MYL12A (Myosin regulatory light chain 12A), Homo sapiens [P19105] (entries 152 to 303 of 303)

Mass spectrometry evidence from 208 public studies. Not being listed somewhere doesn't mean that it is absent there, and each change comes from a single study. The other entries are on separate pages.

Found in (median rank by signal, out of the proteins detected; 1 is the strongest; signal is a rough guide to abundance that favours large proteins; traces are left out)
parietal cortex	#780 of 3700 (1 study)
RT-112 cells	#670 of 2600 (1 study)
liver microtissues	#500 of 1300 (1 study)
A549-ACE2 cells	#1000 of 5300 (2 studies, 620 to 1400)
perirhinal cortex	#990 of 4900 (1 study)
RD cells (Homo sapiens with Enterovirus A71)	#720 of 2600 (1 study)
oocytes	#650 of 1900 (1 study)
colon submucosa/wall	#840 of 3000 (1 study)
articular cartilage	#380 of 630 (1 study)
UM-UC-3 cells	#860 of 3100 (1 study)
CA1 region of hippocampus	#1100 of 5300 (1 study)
white matter	#570 of 1300 (2 studies, 470 to 660)
sural nerve	#490 of 920 (1 study)
VM-Cub-1 cells	#790 of 2400 (1 study)
entorhinal cortex	#1100 of 4800 (1 study)
glioblastoma stem cells	#980 of 3400 (1 study)
dermis	#480 of 810 (1 study)
carotid atherosclerotic plaque	#680 of 1600 (1 study)
temporal lobe	#1100 of 3800 (1 study)
BPH1 cells	#690 of 1600 (1 study)
T2 cells	#1200 of 4700 (1 study)
hippocampus	#1300 of 5300 (1 study)
OMM2.3 cells	#1000 of 3300 (1 study)
C-33 A cells	#680 of 1400 (1 study)
saliva	#510 of 740 (3 studies, 240 to 660)
soleus muscle	#1400 of 5800 (1 study)
differentiated neural progenitor cells	#1500 of 5900 (1 study)
meningioma	#640 of 1100 (1 study)
medulla oblongata	#1100 of 2900 (1 study)
HBLAK cells	#1000 of 2400 (1 study)
OV231 cells	#1800 of 7200 (1 study)
ventricular zone	#1100 of 2600 (1 study)
skeletal muscle fibers	#1300 of 3200 (1 study)
right atrium	#1600 of 5200 (1 study)
pancreatic cancer cell lines	#1400 of 3500 (1 study)
cortical plate	#1300 of 2600 (1 study)
LNCaP-abl cells	#1100 of 1900 (1 study)
retina	#1300 of 2100 (1 study)
osteoblasts	#2400 of 7100 (1 study)
giant cell tumor of bone cells	#2600 of 7000 (1 study)
SCC-25 cells	#1800 of 3300 (1 study)
bone marrow mesenchymal stem cells	#2700 of 7100 (1 study)
SW480 and SW620 cells	#2300 of 3700 (1 study)
HSC-6 cells	#2200 of 3200 (1 study)
osteosarcoma cells	#3300 of 7100 (1 study)
SNU-423 cells	#3500 of 6600 (1 study)
K029A cells	#3600 of 6600 (1 study)
Hep3B2.1-7 cells	#4100 of 6600 (1 study)

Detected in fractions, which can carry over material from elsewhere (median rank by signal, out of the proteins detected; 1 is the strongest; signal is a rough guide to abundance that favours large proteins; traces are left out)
trophectoderm stem cells, nanovesicles	#25 of 2100 (1 study)
glomerulus, extracellular matrix-enriched fraction	#22 of 1100 (1 study)
dermal fibroblasts, extracellular matrix	#35 of 1400 (1 study)
kidney tubulointerstitium, extracellular matrix-enriched fraction	#41 of 1500 (1 study)
RPE-1 cells, cell-derived extracellular matrix	#58 of 1200 (1 study)
virions (Human betaherpesvirus 5 with Homo sapiens)	#93 of 2800 (1 study)
neutrophils, cytosol	#74 of 1500 (1 study)
aorta, anion exchange early peak	#69 of 1200 (1 study)
trophectoderm stem cells, extracellular vesicles	#140 of 2300 (1 study)
omentum, extracellular matrix	#110 of 730 (1 study)
hemodialysis filter membrane eluate, eluate	#130 of 1000 (1 study)
aorta, anion exchange late peak	#140 of 1200 (1 study)
vascular smooth muscle cells, extracellular matrix	#91 of 480 (1 study)
HEK293 cells, chromatin	#280 of 4500 (1 study)
16HBE14o- cells, extracellular vesicles	#140 of 1200 (1 study)
MRC-5 cells, membranes	#130 of 870 (1 study)
carotid atherosclerotic plaque, extracellular vesicles	#130 of 900 (1 study)
virions (Zaire ebolavirus with Homo sapiens)	#300 of 3300 (1 study)
aorta, whole extract	#200 of 1200 (1 study)
skin, soluble ECM extract	#160 of 700 (1 study)
liver, low-speed pellet	#360 of 3600 (1 study)
breast, extracellular matrix	#140 of 540 (1 study)
hippocampus, extracellular vesicles	#180 of 870 (1 study)
saliva, extracellular vesicles	#210 of 1100 (1 study)
leukocyte- and platelet-rich fibrin, culture medium	#190 of 900 (1 study)
aortic valve, extracellular vesicles	#210 of 900 (1 study)
lung, soluble fraction	#340 of 2300 (1 study)
keratinocytes, integrin adhesion complexes	#280 of 1500 (1 study)
frontal cortex, sarkosyl-insoluble fraction	#210 of 720 (1 study)
NCCIT cells, membranes	#450 of 3400 (1 study)
fetal cortex cerebroids, cellular CHAPS-soluble fraction	#400 of 2700 (1 study)
skin, cellular extract	#330 of 1500 (1 study)
iPSC-derived astrocytes, culture medium	#490 of 3100 (1 study)
DiFi cells, extracellular nanoparticles	#370 of 1300 (1 study)
brain microvessels, microvessels	#440 of 1600 (1 study)
HCT116 cells, membranes	#560 of 2400 (1 study)
MM.1S cells, cell surface	#640 of 2900 (1 study)
fetal cortex cerebroids, soluble ECM fraction	#650 of 2800 (1 study)
HIPEC cells, extracellular vesicles (Homo sapiens with Human betaherpesvirus 5)	#670 of 2300 (1 study)
liver, microsomes	#1000 of 3800 (1 study)
retinal pigment epithelium, mitochondria-enriched fraction	#1200 of 4100 (1 study)

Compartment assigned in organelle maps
lysosome	MRC-5 cells, fibroblasts
cytosol	NCI-H2009 cells, NCI-H727 cells

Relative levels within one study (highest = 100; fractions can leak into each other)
kidney cancer cell lines 100, thyroid cancer cells 93, haematopoietic and lymphoid cancer cell lines 88, urinary tract cancer cells 62, down to autonomic ganglia cancer cell lines 25
THP-1 cells 100, OCI-AML2 cells 94, MM1 cells 94, NB4 cells 89, down to MM6 cells 40
TALL-104 cells 100, CCRF-HSB-2 cells 65, SUP-B15 cells 60, MHH-CALL-4 cells 57, down to TANOUE cells 30
fractions of trophectoderm stem cells: nanovesicles 100, extracellular vesicles 37, whole 32
stromal vascular fraction 100, white adipose tissue 78, adipocytes 29
fractions of DiFi cells: non-vesicular fraction 100, heavy extracellular vesicles 35, extracellular vesicles 16
fractions of aorta: anion exchange early peak 100, anion exchange late peak 22, whole extract 14

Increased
thalidomide-degrader-resistant vs parental, in human A1847 ovarian cancer cells: 5.9-fold (n=4)
5 µM FRB44 vs untreated, in patient-derived GNS166 glioma stem cells cultured as adherent neural stem cell cultures: 2.6-fold (n=4)
5 µM FRB56 vs untreated, in patient-derived GNS166 glioma stem cells cultured as adherent neural stem cell cultures: 2.2-fold (n=4)
apical-out suspension culture vs Matrigel culture, both in differentiation medium for 6 days, in human jejunal enteroids derived from adult stem cells: 2.2-fold (n=4)
formalin-fixed paraffin-embedded vs fresh frozen preservation, in WHO grade I meningioma tumour tissue from patients: 2.1-fold (n=8)

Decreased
alpha variant SARS-CoV-2 (7 days) vs not infected, in human Calu-3 lung adenocarcinoma cells: 1.3-fold (n=3)
30 days of differentiation vs undifferentiated stem cells, in human neocortex-derived neuroepithelial stem cell cultures: 4.2-fold (n=3)
60 days of differentiation vs undifferentiated stem cells, in human neocortex-derived neuroepithelial stem cell cultures: 6.9-fold (n=3)
90 days of differentiation vs undifferentiated stem cells, in human neocortex-derived neuroepithelial stem cell cultures: 7.2-fold (n=3)
120 days of differentiation vs undifferentiated stem cells, in human neocortex-derived neuroepithelial stem cell cultures: 4-fold (n=2)
HCMV infection (72 h) vs mock, in wild-type cells, in human HFF-1 foreskin fibroblasts: 1.8-fold (n=4)
HCMV infection (72 h) vs mock, in ZAP knockout cells, in human HFF-1 foreskin fibroblasts: 1.7-fold (n=4)
aneurysm tissue without thrombus vs control aorta, in infrarenal abdominal aorta tissue from human adults: 1.6-fold (n=5)
day 4 of differentiation vs day 0 iPSCs, in human Ff-I01 iPSCs differentiated into hepatocyte-like cells in 2D culture: 1.4-fold (n=2)
day 7 of differentiation vs day 0 iPSCs, in human Ff-I01 iPSCs differentiated into hepatocyte-like cells in 2D culture: 2.6-fold (n=3)
day 9 of differentiation vs day 0 iPSCs, in human Ff-I01 iPSCs differentiated into hepatocyte-like cells in 2D culture: 1.7-fold (n=3)
chronic BRAF-inhibitor resistant vs parental, both DMSO-treated, in human K029A melanoma cells: 1.9-fold (n=3)
M1 macrophages vs monocytes, in monocyte-derived myeloid cells from healthy human blood donors vs monocytes from healthy human blood donors: 2.3-fold (n=3)
M2 macrophages vs monocytes, in monocyte-derived myeloid cells from healthy human blood donors vs monocytes from healthy human blood donors: 2.3-fold (n=3)
interferon gamma (M1 polarisation) vs M-CSF-only control, in surface proteins of human monocyte-derived macrophages differentiated in culture from CD14+ blood monocytes: 11-fold (n=2)
IGF1 supplementation vs none, day 7 of differentiation, in primary human myotubes differentiated in culture from skeletal muscle myoblasts in serum-free medium: 2.2-fold (n=4)
day 10 vs day 1 of differentiation, with IGF1, in primary human myotubes differentiated in culture from skeletal muscle myoblasts in serum-free medium: 2.2-fold (n=4)

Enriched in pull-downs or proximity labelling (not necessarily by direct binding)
MAP1B pull-down vs control pull-down, cytosolic fraction, in immunoprecipitates from cytosolic fractions of human neural stem cells: quantified only in cytosol MAP1B (n=3)
Flag-VHL pull-down vs control pull-down, in anti-FLAG pull-downs from human RCC4 cells: 3.6-fold (n=3)

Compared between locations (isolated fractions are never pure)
primary adipocytes vs stromal vascular fraction, in Homo sapiens: 3.4-fold lower (n=7)
anion exchange early peak vs protein extract, in guanidine-HCl extracts of thoracic aortic aneurysm tissue from patients: 6.2-fold higher (n=3)
anion exchange late peak vs early peak, in guanidine-HCl extracts of thoracic aortic aneurysm tissue from patients: 3.8-fold lower (n=3)
nucleus vs cytosol, resting cells, in Homo sapiens CD4+ T cells: 3.8-fold lower (n=3)
membrane/organelle fraction vs cytosol, resting cells, in Homo sapiens CD4+ T cells: 3.5-fold lower (n=3)
supermeres vs extracellular vesicle pellet, 3D culture, in conditioned medium of human DiFi colorectal cancer cells: 11-fold lower (n=3)
non-vesicular fraction vs small EVs, in conditioned medium of human DiFi colorectal cancer cells grown in a 3D hollow-fiber bioreactor: 4.3-fold higher (n=4)
HBMEC/ciB vs hCMEC/D3 plasma membrane, in Homo sapiens plasma membrane: 1.8-fold lower (n=3)
blood vessels vs alveoli, in laser-microdissected formalin-fixed paraffin-embedded lung sections from people with idiopathic pulmonary fibrosis: 3.3-fold higher (n=3)
ductal organoids vs exocrine tissue, in Homo sapiens: quantified only in Ductal organoids (n=2)
SCC-25 cells vs HSC-6 cells, in Homo sapiens: 1.6-fold higher (n=3)
small membrane-bound remnants vs cell lysate, in human SW480 colorectal cancer cells: 1.7-fold higher (n=3)
small extracellular vesicles vs cell lysate, in human SW620 colorectal cancer cells: 1.8-fold higher (n=3)
large extracellular vesicles vs cell lysate, in human SW620 colorectal cancer cells: 2.7-fold higher (n=3)
small membrane-bound remnants vs cell lysate, in human SW620 colorectal cancer cells: 2.3-fold higher (n=3)
fibroblast-like synoviocytes vs mesenchymal stromal cells, in Homo sapiens: 2.3-fold lower (n=5)
extruded nanovesicles vs whole cell lysate, in Homo sapiens trophectoderm stem cells: 2.6-fold higher (n=5)

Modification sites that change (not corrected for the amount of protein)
S19 phosphorylation (P19105): CRP-XL (10 µg/ml, 5 min) vs resting, in washed blood platelets from healthy adult volunteers: 3.5-fold lower (n=5)
S19 phosphorylation (P19105): prostaglandin E2 vs untreated, in human primary CD8+ T cells: 3.2-fold lower (n=5)
S19 phosphorylation (P19105): vvDD-IL2 vaccinia virus infection vs mock, in human PANC-1 pancreatic carcinoma cells: 1.4-fold lower (n=4)
S19 phosphorylation (P19105): DYRK1A(WT)-SFB overexpression vs parental, in human RPE-1 retinal pigment epithelial cells: 1.4-fold lower (n=4)
S19 phosphorylation (P19105): kinase-dead DYRK1A(K188R)-SFB vs wild-type DYRK1A-SFB overexpression, in human RPE-1 retinal pigment epithelial cells: 1.4-fold higher (n=4)
S19 phosphorylation (P19105): 4 days vs 0 min of differentiation, in human pluripotent stem cells differentiating into cerebral organoids: 1.3-fold higher (n=4)
S19 phosphorylation (P19105): 8 days vs 0 min of differentiation, in human pluripotent stem cells differentiating into cerebral organoids: 1.6-fold higher (n=4)
S28 phosphorylation (P19105): DYRK1A(WT)-SFB overexpression vs parental, in human RPE-1 retinal pigment epithelial cells: 1.6-fold lower (n=4)
T134 phosphorylation (P19105): CRP-XL (10 µg/ml, 5 min) vs resting, in washed blood platelets from healthy adult volunteers: 2.3-fold lower (n=5)
T134 phosphorylation (P19105): DYRK1A(WT)-SFB overexpression vs parental, in human RPE-1 retinal pigment epithelial cells: 1.3-fold higher (n=4)
T134 phosphorylation (P19105): kinase-dead DYRK1A(K188R)-SFB vs wild-type DYRK1A-SFB overexpression, in human RPE-1 retinal pigment epithelial cells: 1.5-fold lower (n=4)
T18 phosphorylation (P19105): prostaglandin E2 vs untreated, in human primary CD8+ T cells: 2.6-fold lower (n=5)
T18 phosphorylation (P19105): 8 days vs 0 min of differentiation, in human pluripotent stem cells differentiating into cerebral organoids: 1.4-fold higher (n=4)